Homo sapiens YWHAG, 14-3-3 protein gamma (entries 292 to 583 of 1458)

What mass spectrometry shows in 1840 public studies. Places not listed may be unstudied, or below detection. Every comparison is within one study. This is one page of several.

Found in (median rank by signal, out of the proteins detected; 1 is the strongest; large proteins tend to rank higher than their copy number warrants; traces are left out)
NBL-S cells  no. 210 of 3900 (1 study)
HCT-15 cells  no. 260 of 5900 (2 studies, 240 to 280)
A375 cells  no. 250 of 5600 (16 studies, middle half 150 to 380)
OE19 cells  no. 190 of 3200 (1 study)
NT2-D1 cells  no. 230 of 4800 (1 study)
astrocytes  no. 210 of 4000 (3 studies, 130 to 850)
A1847 cells  no. 220 of 4400 (1 study)
MEL202 R625G-DEG cells  no. 300 of 7900 (1 study)
lung tumor  no. 230 of 4700 (5 studies, 210 to 830)
brainstem organoids  no. 190 of 3000 (1 study)
monocyte-derived macrophages  no. 200 of 3400 (11 studies, middle half 120 to 250)
cultured adipocytes  no. 260 of 6000 (1 study)
PSN1 cells  no. 320 of 8900 (1 study)
SD-1 cells  no. 260 of 5700 (1 study)
neural progenitor cells  no. 240 of 4700 (4 studies, 82 to 590)
lung adenocarcinoma cells  no. 260 of 5600 (3 studies, 89 to 430)
OE33 cells  no. 230 of 4600 (2 studies)
skeletal muscle  no. 160 of 2100 (17 studies, middle half 130 to 230)
synovial membrane  no. 290 of 7000 (1 study)
T2 cells  no. 240 of 4700 (1 study)
OCI-AML2 cells  no. 250 of 5200 (2 studies, 240 to 260)
pancreatic stellate cells  no. 180 of 2600 (2 studies, 58 to 300)
alveolar type 2 epithelial cells  no. 180 of 2600 (1 study)
A549-ACE2 cells (Homo sapiens with Severe acute respiratory syndrome-related coronavirus)  no. 260 of 5700 (1 study)
meibomian gland carcinoma cells  no. 210 of 3800 (1 study)
cardiac endothelial cells  no. 320 of 8400 (1 study)
SiHa cells  no. 130 of 1400 (1 study)
mesangial cells  no. 290 of 6800 (1 study)
U1 cells (Homo sapiens with Human immunodeficiency virus 1)  no. 280 of 6400 (1 study)
SCC61 cells  no. 200 of 3300 (1 study)
organotypic epidermis  no. 290 of 6700 (1 study)
UT-7 cells  no. 270 of 5900 (1 study)
MelJuSo cells  no. 250 of 5000 (2 studies, 210 to 290)
H1944 cells  no. 180 of 2700 (1 study)
prostate  no. 180 of 2500 (5 studies, 100 to 370)
HEK293 Flp-In cells  no. 330 of 8400 (1 study)
HMC3 cells  no. 320 of 8100 (2 studies)
EBC-1 cells  no. 250 of 5000 (2 studies, 220 to 280)
blood outgrowth endothelial cells  no. 330 of 8300 (1 study)
3D intestinal model  no. 120 of 1100 (1 study)
endothelial colony forming cells  no. 330 of 8300 (1 study)
pancreatic ductal adenocarcinoma cells  no. 140 of 1400 (1 study)
pancreatic tumor  no. 260 of 5100 (4 studies, 160 to 470)
Flp-In 293 cells  no. 320 of 7700 (1 study)
LPS141 cells  no. 300 of 6600 (1 study)
cardiac organoids  no. 270 of 5200 (2 studies, 150 to 380)
SaOS-2 cells  no. 270 of 5400 (2 studies, 230 to 320)
hepatocyte-like cells  no. 210 of 3300 (1 study)
KG-1a cells  no. 290 of 6000 (1 study)
CHME3 cells  no. 230 of 3800 (1 study)
aortic endothelial cells  no. 290 of 6100 (2 studies, 250 to 330)
HEK293T cells (Homo sapiens with Severe acute respiratory syndrome coronavirus 2)  no. 270 of 5200 (1 study)
liver endothelial cells  no. 340 of 8400 (1 study)
A431/CCKBR cells  no. 220 of 3500 (1 study)
motor cortex  no. 210 of 3000 (1 study)
H1975 cells  no. 210 of 3000 (1 study)
H4 neuroglioma cells  no. 220 of 3500 (1 study)
NIH:OVCAR-3 cells  no. 270 of 4900 (1 study)
Kasumi-1 cells  no. 260 of 4500 (3 studies, 93 to 380)
MRC-5 cells  no. 230 of 3500 (3 studies, 120 to 760)
embryoid bodies  no. 320 of 7200 (1 study)
NB1 cells  no. 350 of 8300 (2 studies, 300 to 400)
colorectal cancer organoids  no. 260 of 4600 (4 studies, 3 to 480)
SW620 cells  no. 270 of 5000 (6 studies, 140 to 530)
peripheral blood leukemia cells  no. 290 of 5600 (3 studies, 190 to 320)
TEX cells  no. 320 of 6800 (1 study)
OVCAR-8 cells  no. 300 of 6000 (3 studies, 180 to 470)
Hs 766T cells  no. 190 of 2400 (2 studies, 140 to 240)
BT-474 cells  no. 300 of 5800 (4 studies, 130 to 1900)
medulla-derived Silk-Ovarioids  no. 95 of 580 (1 study)
RERF-LC-KJ cells  no. 220 of 3300 (1 study)
bone marrow leukemic blasts  no. 180 of 2200 (1 study)
AML cells  no. 300 of 5800 (4 studies, 180 to 840)
A549-ACE2 cells (Homo sapiens with Severe acute respiratory syndrome coronavirus 2)  no. 300 of 5700 (3 studies, 260 to 470)
IGROV1 cells  no. 290 of 5200 (1 study)
THP-1 macrophages  no. 230 of 3200 (11 studies, middle half 170 to 320)
coronary artery endothelial cells  no. 250 of 3900 (4 studies, 140 to 360)
HPAF-II cells  no. 250 of 3800 (2 studies, 91 to 400)
lung endothelial cells  no. 370 of 8500 (1 study)
Jurkat cells  no. 300 of 5600 (19 studies, middle half 150 to 380)
oral squamous cell carcinoma tissue  no. 160 of 1700 (1 study)
tonsil  no. 240 of 3600 (2 studies, 150 to 330)
brain microvascular endothelial cells  no. 280 of 4900 (5 studies, 200 to 460)
OVSAHO cells  no. 280 of 5000 (1 study)
RD cells  no. 350 of 7700 (2 studies, 250 to 460)
pluripotent stem cells  no. 300 of 5600 (1 study)
OV81.2 cells  no. 340 of 7200 (1 study)
low-grade serous ovarian carcinoma cell lines  no. 300 of 5500 (1 study)
C-33 A cells  no. 150 of 1400 (1 study)
placenta barrier model  no. 340 of 7000 (1 study)
A549 cells (Homo sapiens with Severe acute respiratory syndrome coronavirus 2)  no. 260 of 4100 (4 studies, 150 to 480)
OVCAR-3 cells  no. 350 of 7300 (3 studies, 250 to 880)
H460 cells  no. 280 of 4800 (2 studies, 270 to 300)
mobilized peripheral blood CD34+ cells  no. 380 of 8300 (1 study)
MCF7 cells  no. 270 of 4100 (38 studies, middle half 200 to 440)
THP-1 cells  no. 280 of 4400 (20 studies, middle half 200 to 570)
peripheral blood AML blasts  no. 310 of 5500 (1 study)
gingival fibroblasts (Homo sapiens with Human alphaherpesvirus 1)  no. 300 of 5200 (1 study)
NCI-H838 cells  no. 230 of 3100 (1 study)
brain endothelial cells  no. 380 of 8500 (1 study)
iPSC-derived neural cells  no. 380 of 8300 (1 study)
thrombus  no. 180 of 1800 (2 studies, 160 to 200)
embryo  no. 140 of 1200 (1 study)
infrarenal aorta  no. 200 of 2300 (1 study)
pancreatic islets  no. 290 of 4700 (3 studies, 260 to 430)
colon submucosa/wall  no. 230 of 3000 (1 study)
U-87 MG cells  no. 300 of 5200 (4 studies, 130 to 670)
LUHMES cells  no. 290 of 4700 (2 studies, 280 to 300)
gastric cancer cell lines  no. 370 of 7500 (1 study)
induced pluripotent stem cells  no. 350 of 7000 (20 studies, middle half 260 to 490)
fibroblasts (Homo sapiens with Murine respirovirus)  no. 360 of 7300 (1 study)
LS1034 cells  no. 380 of 7900 (1 study)
HT-29 cells  no. 360 of 7100 (6 studies, 260 to 1000)
leukemic stem/progenitor cells  no. 380 of 7800 (1 study)
A673 cells  no. 330 of 5900 (2 studies, 300 to 370)
RPMI-8226 cells  no. 300 of 4900 (3 studies, 250 to 540)
CD4+ T cells  no. 310 of 5200 (4 studies, 120 to 430)
HCC1937 cells  no. 280 of 4100 (1 study)
RPE1 cells  no. 240 of 3000 (6 studies, 140 to 410)
HFF-1 cells  no. 300 of 4700 (4 studies, 230 to 390)
RPTEC/TERT1 cells  no. 250 of 3300 (2 studies, 190 to 310)
LNCaP AI cells  no. 360 of 6700 (1 study)
olfactory neuroepithelial cells  no. 240 of 2900 (1 study)
A549-ACE2 cells  no. 330 of 5700 (3 studies, 280 to 580)
HT-1080 cells  no. 310 of 5000 (5 studies, 250 to 670)
HCT116 cells  no. 310 of 5100 (34 studies, middle half 230 to 420)
ACHN cells  no. 260 of 3400 (1 study)
thoracic aorta  no. 360 of 6800 (1 study)
MCF7 and T47D cells  no. 380 of 7400 (1 study)
neuroblastoma cells  no. 180 of 1600 (3 studies, 77 to 590)
kidney endothelial cells  no. 410 of 8500 (1 study)
skin mast cells  no. 240 of 2900 (1 study)
colon  no. 290 of 4300 (9 studies, middle half 240 to 680)
HFF-1 cells (Homo sapiens with Human betaherpesvirus 5)  no. 320 of 5100 (1 study)
ascending colon  no. 210 of 2300 (1 study)
induced regulatory T cells  no. 270 of 3500 (1 study)
temporal artery  no. 290 of 4200 (1 study)
chronic lymphocytic leukemia cells  no. 280 of 3800 (3 studies, 240 to 290)
monocyte-derived dendritic cells  no. 210 of 2100 (1 study)
SQ20B cells  no. 260 of 3200 (1 study)
kidney organoids  no. 280 of 3800 (2 studies, 190 to 380)
JHOC-5 cells  no. 380 of 6900 (2 studies, 360 to 390)
EA.hy926 cells  no. 400 of 7900 (2 studies, 250 to 560)
thyroid  no. 200 of 1900 (3 studies, 26 to 400)
abdominal aorta  no. 110 of 600 (1 study)
cortex-derived Silk-Ovarioids  no. 110 of 580 (1 study)
92-1 cells  no. 250 of 2900 (1 study)
activated CD4+ T cells  no. 270 of 3400 (1 study)
iPSC-derived cardiomyocytes  no. 320 of 4600 (8 studies, middle half 240 to 370)
right atrium  no. 340 of 5200 (2 studies, 210 to 470)
IMR-90 cells  no. 400 of 7500 (1 study)
HUVEC  no. 360 of 6000 (7 studies, 82 to 1300)
aortic valve  no. 290 of 3800 (1 study)
Ewing sarcoma xenograft tumors (Homo sapiens with Mus musculus)  no. 350 of 5600 (1 study)
occipital artery  no. 300 of 4200 (1 study)
MDA-MB-231 cells  no. 300 of 4100 (40 studies, middle half 200 to 620)
A549 cells (Homo sapiens with Human adenovirus C serotype 5)  no. 350 of 5600 (1 study)
jejunal enteroids  no. 380 of 6700 (1 study)
skin fibroblasts  no. 290 of 3900 (10 studies, middle half 190 to 490)
hTERT-BJ-5ta fibroblasts  no. 230 of 2300 (1 study)
gingival epithelial cells  no. 160 of 1100 (1 study)
femoral artery  no. 290 of 3600 (1 study)
SUM159PT cells  no. 360 of 5600 (5 studies, 300 to 1800)
iPSC-derived cardiomyocyte differentiation culture  no. 320 of 4400 (1 study)
H441 cells  no. 420 of 7600 (3 studies, 350 to 680)
HCC827 cells  no. 320 of 4500 (2 studies, 180 to 460)
HFF-1 cells (Homo sapiens with Monkeypox virus)  no. 270 of 3000 (1 study)
MCF10A cells  no. 280 of 3400 (11 studies, middle half 160 to 340)
thymus  no. 270 of 3100 (1 study)
mesenchymal stem cells  no. 340 of 4800 (4 studies, 210 to 890)
AC16 cells  no. 390 of 6500 (2 studies, 220 to 570)
Caki-1 cells  no. 230 of 2200 (3 studies, 150 to 590)
breast cell lines  no. 240 of 2300 (1 study)
HepaRG cells  no. 230 of 2200 (3 studies, 82 to 430)
OKF6/TERT1 cells  no. 320 of 4100 (1 study)
menstrual blood-derived mesenchymal stem cells  no. 180 of 1300 (1 study)
oral squamous cell carcinoma  no. 340 of 4600 (1 study)
HL-60 cells  no. 340 of 4600 (6 studies, 160 to 470)
2102Ep cells  no. 280 of 3200 (1 study)
SCaBER cells  no. 370 of 5400 (1 study)
rectal cancer  no. 320 of 4000 (1 study)
SW1990 cells  no. 420 of 7000 (1 study)
H1688 cells  no. 230 of 2200 (1 study)
Huh-7 Lunet cells  no. 260 of 2700 (1 study)
HFFF-TERT fibroblasts (Homo sapiens with Vaccinia virus)  no. 420 of 6900 (2 studies, 400 to 430)
OCI cells  no. 270 of 2900 (1 study)
SGBS preadipocytes  no. 260 of 2600 (1 study)
bone marrow  no. 310 of 3800 (2 studies, 170 to 460)
adipocytes  no. 310 of 3700 (2 studies, 140 to 480)
MKL-1 cells (Homo sapiens with Merkel cell polyomavirus)  no. 320 of 3900 (1 study)
hepatic stellate cells  no. 410 of 6400 (1 study)
A2780 cells  no. 400 of 6100 (4 studies, 260 to 550)
HepG2 cells  no. 400 of 6000 (20 studies, middle half 320 to 780)
BT40 cells  no. 350 of 4600 (1 study)
right atrial appendage  no. 320 of 3900 (1 study)
bone marrow stromal cells  no. 280 of 2800 (2 studies, 59 to 490)
SK-MEL-239 cells  no. 360 of 4700 (1 study)
Panc 10.05 cells  no. 380 of 5500 (1 study)
metastatic pancreatic ductal adenocarcinoma tumor  no. 430 of 7000 (1 study)
podocytes  no. 270 of 2700 (2 studies, 230 to 300)
iPSC-derived cardiac cells  no. 430 of 6800 (1 study)
HCC38 cells  no. 160 of 960 (1 study)
reticulocytes  no. 180 of 1200 (1 study)
LNCaP cells  no. 370 of 5000 (8 studies, middle half 140 to 580)
MOLM-13 cells  no. 370 of 4800 (4 studies, 200 to 620)
intermediate monocytes  no. 340 of 4100 (1 study)
choroid plexus organoids  no. 420 of 6300 (1 study)
Huh1 cells  no. 400 of 5900 (2 studies, 360 to 450)
HFFF-TERT fibroblasts  no. 440 of 6900 (2 studies, 390 to 490)
left ventricle myocardium  no. 270 of 2700 (3 studies, 210 to 660)
trigeminal ganglion  no. 250 of 2300 (1 study)
adipose tissue mast cells  no. 290 of 3000 (1 study)
Huh7 cells  no. 430 of 6500 (14 studies, middle half 330 to 670)
iPSC-derived retinal pigment epithelium  no. 460 of 7600 (1 study)
1321N1 cells  no. 550 of 11000 (1 study)
iPSC-derived skeletal muscle cells  no. 180 of 1200 (1 study)
peripheral blood leukocytes  no. 340 of 4100 (1 study)
meningioma  no. 190 of 1300 (2 studies, 100 to 280)
heart  no. 280 of 2800 (5 studies, 210 to 540)
BEAS-2B cells  no. 270 of 2500 (3 studies, 55 to 340)
DLD-1 cells  no. 350 of 4200 (8 studies, middle half 260 to 470)
786-O cells  no. 220 of 1600 (3 studies, 200 to 270)
cardiac fibroblasts  no. 310 of 3200 (2 studies, 160 to 450)
CaOV3 cells  no. 380 of 5000 (1 study)
SK-N-SH cells (Homo sapiens with Severe acute respiratory syndrome coronavirus 2)  no. 370 of 4600 (1 study)
MFM223 and MDA-MB-231 cells  no. 450 of 6900 (1 study)
endometrial stromal cells  no. 190 of 1300 (1 study)
sweat  no. 170 of 920 (2 studies, 160 to 170)
BxPC-3 cells  no. 290 of 2800 (4 studies, 66 to 320)
liver spheroids  no. 330 of 3700 (2 studies)
Huh7 xenograft tumor (Homo sapiens with Mus musculus)  no. 360 of 4400 (1 study)
stem cell-derived islets  no. 380 of 4700 (1 study)
dental pulp stem cells  no. 360 of 4400 (1 study)
Ishikawa cells  no. 400 of 5400 (2 studies, 310 to 490)
fibroblasts (Homo sapiens with human cytomegalovirus)  no. 450 of 6600 (1 study)
vertebra  no. 420 of 5700 (1 study)
AML blasts  no. 420 of 5800 (2 studies, 220 to 610)
HMEC-1 cells  no. 320 of 3300 (1 study)
CD8+ CAR-T cells  no. 440 of 6400 (1 study)
BJ-5ta cells  no. 440 of 6400 (1 study)
exocrine pancreas  no. 420 of 5800 (2 studies, 400 to 440)
HEK293 cells  no. 410 of 5400 (53 studies, middle half 280 to 570)
SK-HEP-1 cells  no. 330 of 3600 (1 study)
liver sinusoidal endothelial cells  no. 460 of 6800 (1 study)
heart left ventricle  no. 310 of 3100 (5 studies, 280 to 1500)
urothelial cells  no. 480 of 7500 (1 study)
LS180 cells  no. 580 of 11000 (1 study)
CFPAC-1 cells  no. 260 of 2200 (2 studies, 180 to 340)
HSB-2 cells  no. 320 of 3300 (1 study)
bladder cancer cell lines  no. 390 of 4900 (1 study)
UPMM2 cells  no. 310 of 3000 (1 study)
iPSC-derived cardioids  no. 380 of 4600 (1 study)
nasal secretions  no. 210 of 1400 (1 study)
glioblastoma tumor  no. 320 of 3100 (1 study)
macrophages  no. 340 of 3600 (2 studies, 220 to 460)
gingival crevicular fluid (Homo sapiens with microbial community)  no. 280 of 2500 (1 study)
right ventricle myocardium  no. 290 of 2600 (1 study)
nasal epithelium ALI culture (Homo sapiens with Severe acute respiratory syndrome coronavirus 2)  no. 370 of 4300 (1 study)
skin dermal-epidermal junction  no. 170 of 920 (1 study)
urothelial cells (Homo sapiens with BK polyomavirus)  no. 490 of 7500 (1 study)
JSQ-3 cells  no. 320 of 3300 (1 study)
BT12 cells  no. 280 of 2400 (1 study)
pancreatic cancer cells  no. 450 of 6300 (3 studies, 48 to 1200)
SUIT-2 cells  no. 270 of 2300 (2 studies, 180 to 370)
prostate tumor xenograft  no. 220 of 1500 (1 study)
HSMM-C3 cells  no. 370 of 4100 (1 study)
SeAx cells  no. 340 of 3500 (1 study)
SiHa cells (Homo sapiens with Human papillomavirus type 16)  no. 360 of 3900 (1 study)
Hs68 cells  no. 200 of 1200 (1 study)
cartilage chondrocytes  no. 320 of 3100 (1 study)
glomerulus  no. 230 of 1600 (6 studies, 100 to 400)
GAMG cells  no. 480 of 7000 (2 studies, 400 to 560)
HCCLM3 cells  no. 440 of 5800 (1 study)
Caco-2 cells  no. 390 of 4500 (7 studies, 210 to 760)
UPMD2 cells  no. 330 of 3200 (1 study)
nasal epithelium ALI culture  no. 380 of 4300 (1 study)
naive B cells  no. 340 of 3300 (2 studies, 190 to 480)
gingiva  no. 220 of 1400 (1 study)
lung  no. 330 of 3200 (10 studies, middle half 220 to 420)
pelvis bone marrow  no. 440 of 5500 (1 study)
HD-MB03 cells  no. 390 of 4300 (2 studies, 230 to 540)
placenta  no. 240 of 1600 (3 studies, 120 to 290)
induced hepatocytes  no. 450 of 5900 (1 study)
memory T cells  no. 440 of 5500 (1 study)
lentoid bodies  no. 560 of 8700 (1 study)
lymph node perfusate  no. 230 of 1500 (1 study)
glomeruli  no. 210 of 1200 (4 studies, 40 to 360)
pelvis  no. 440 of 5400 (1 study)
breast tumor  no. 340 of 3200 (9 studies, middle half 220 to 560)
sonicate fluid  no. 260 of 1900 (2 studies, 97 to 420)
DAOY cells  no. 460 of 5900 (2 studies, 310 to 620)
pancreatic tumor epithelium  no. 340 of 3200 (1 study)